Polar metabolites (HILIC negative mode) in human left ventricle: non-ischaemic dilated cardiomyopathy without diabetes versus donor hearts

Non-ischaemic dilated cardiomyopathy is heart failure with an enlarged, weakened ventricle in the absence of significant coronary disease. Left ventricular muscle from hearts of non-diabetic patients with end-stage disease, explanted at transplantation, was compared with left ventricle from healthy donor hearts not used for transplantation. Tissue was snap-frozen within about 40 minutes of aortic cross-clamp, and a targeted panel of organic acids, sugar phosphates, nucleotides and related compounds was measured by HILIC LC-MS/MS in negative ion mode.

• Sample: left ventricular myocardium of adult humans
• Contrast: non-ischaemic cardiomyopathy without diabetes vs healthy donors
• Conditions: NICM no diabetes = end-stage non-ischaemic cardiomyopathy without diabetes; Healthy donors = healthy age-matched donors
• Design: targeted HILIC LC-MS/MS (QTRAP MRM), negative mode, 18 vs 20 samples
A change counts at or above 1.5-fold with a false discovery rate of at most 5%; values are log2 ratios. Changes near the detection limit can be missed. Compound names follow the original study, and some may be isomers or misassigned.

Of 72 compounds compared, 2 were higher and none lower in “NICM no diabetes” than in “Healthy donors”.

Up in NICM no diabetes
Metabolite,Log2 fold change,Replicates agreeing
Ascorbic acid,+1.7,17/18
Biotin,+1.2,17/18

Ascorbic acid and biotin are higher in the failing hearts. Ascorbate oxidises readily, and donor and transplant patients differ in their care before the heart is removed. Part of this difference may therefore come from collection conditions rather than disease.